# BV898_04959 – 40S ribosomal protein S9 in Hypsibius exemplaris

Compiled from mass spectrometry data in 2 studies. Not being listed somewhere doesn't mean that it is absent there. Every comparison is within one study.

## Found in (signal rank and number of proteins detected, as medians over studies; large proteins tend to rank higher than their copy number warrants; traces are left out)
- whole organism; no. 35 of 2700 (1 study)
- whole body; no. 360 of 2000 (1 study)

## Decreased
- 500 Gy gamma irradiation with 18 h recovery vs untreated — whole adult Hypsibius exemplaris tardigrades — 1.7× (n=3)